== Saccharomyces cerevisiae RPC53 – DNA-directed RNA polymerase III subunit RPC4 ==

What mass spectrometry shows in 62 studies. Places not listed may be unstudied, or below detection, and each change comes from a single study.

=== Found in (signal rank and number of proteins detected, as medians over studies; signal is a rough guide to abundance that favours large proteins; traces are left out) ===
cultured cells | #1600 of 3400 (54 studies, middle half 1200 to 1900)

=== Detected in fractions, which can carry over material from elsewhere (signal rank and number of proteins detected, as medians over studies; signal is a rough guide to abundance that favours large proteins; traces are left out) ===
cultured cells, nucleus | #290 of 3400 (1 study)
cultured cells, chromatin | #500 of 4300 (2 studies, 460 to 530)
cultured cells, vacuoles | #270 of 1200 (1 study)
cultured cells, 78,000 g pellet | #670 of 2800 (1 study)
cultured cells, 24,000 g pellet | #890 of 3400 (1 study)
cultured cells, crude membranes | #1000 of 3500 (1 study)

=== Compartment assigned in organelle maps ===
nucleus | yeast cells

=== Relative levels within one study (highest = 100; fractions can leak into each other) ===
fractions of cultured cells: whole 100, crude membranes 69, ER membranes, Rtn1 immunoisolation 38, carbonate-washed membranes 12
fractions of cultured cells: 78,000 g pellet 100, 24,000 g pellet 84, 12,000 g pellet 68, 1,000 g pellet 56, down to 3,000 g pellet 35

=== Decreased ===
tunicamycin (4 h) vs untreated — wild-type Saccharomyces cerevisiae cells grown in SCD medium — 3.7x (n=4)
tunicamycin (4 h) vs untreated, in rpn4 deletion cells — wild-type Saccharomyces cerevisiae cells grown in SCD medium — 1.9x (n=4)
Zeocin vs untreated, in wild-type cells — chromatin fraction of alpha-factor G1-arrested Saccharomyces cerevisiae cells — 2.8x (n=3)

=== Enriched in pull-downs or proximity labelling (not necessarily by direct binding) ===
HA-PUB1 WT pull-down vs background control pull-down — anti-HA pull-downs from Saccharomyces cerevisiae cell lysates — 4.3x (n=5)
HA-PUB1 mutant N pull-down vs background control pull-down — anti-HA pull-downs from Saccharomyces cerevisiae cell lysates — 2.5x (n=5)

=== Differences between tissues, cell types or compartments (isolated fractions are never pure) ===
Elo3-isolated ER membranes vs whole cell lysate — Saccharomyces cerevisiae cells expressing Elo3 bait grown in SCD complete medium — 18x lower (n=3)
Rtn1-isolated ER membranes vs whole cell lysate — Saccharomyces cerevisiae cells expressing Rtn1 bait grown in SCD complete medium — 21x lower (n=3)

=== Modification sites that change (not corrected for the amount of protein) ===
S119 phosphorylation (P25441): nocodazole mitotic arrest (90 min) vs early S-phase (30 min) after release from G1 — W303 Saccharomyces cerevisiae cells synchronized in G1 with alpha factor and released — 1.4x lower (n=3)
S119 phosphorylation (P25441): starvation vs exponential growth — Saccharomyces cerevisiae BY4741 cells — 48x higher (n=2)
S122 phosphorylation (P25441): starvation vs exponential growth — Saccharomyces cerevisiae BY4741 cells — 6.8x higher (n=2)
S137 phosphorylation (P25441): starvation vs exponential growth — Saccharomyces cerevisiae BY4741 cells — 2.4x lower (n=2)
S138 phosphorylation (P25441): rapamycin for 1 h vs untreated, in npr1 deletion cells — Saccharomyces cerevisiae cells grown in synthetic dextrose complete medium — 3.9x lower (n=3)
S138 phosphorylation (P25441): nitrogen starvation vs exponential growth, wild type — Saccharomyces cerevisiae wild-type cells grown in synthetic dextrose complete medium — 2x lower (n=6)
S138 phosphorylation (P25441): starvation vs exponential growth — Saccharomyces cerevisiae BY4741 cells — 2.1x lower (n=2)
S178 phosphorylation (P25441): rapamycin for 1 h vs untreated, in npr1 deletion cells — Saccharomyces cerevisiae cells grown in synthetic dextrose complete medium — 1.8x lower (n=3)
S182 phosphorylation (P25441): nocodazole mitotic arrest (90 min) vs early S-phase (30 min) after release from G1 — W303 Saccharomyces cerevisiae cells synchronized in G1 with alpha factor and released — 1.4x lower (n=3)
S224 phosphorylation (P25441): rim15 deletion vs wild type, both treated with rapamycin for 1 h — Saccharomyces cerevisiae cells grown in synthetic dextrose complete medium — 4.1x higher (n=3)
S224 phosphorylation (P25441): rapamycin for 1 h vs untreated, in npr1 deletion cells — Saccharomyces cerevisiae cells grown in synthetic dextrose complete medium — 3.1x lower (n=3)
S234 phosphorylation (P25441): nitrogen starvation vs exponential growth, wild type — Saccharomyces cerevisiae wild-type cells grown in synthetic dextrose complete medium — 1.5x higher (n=6)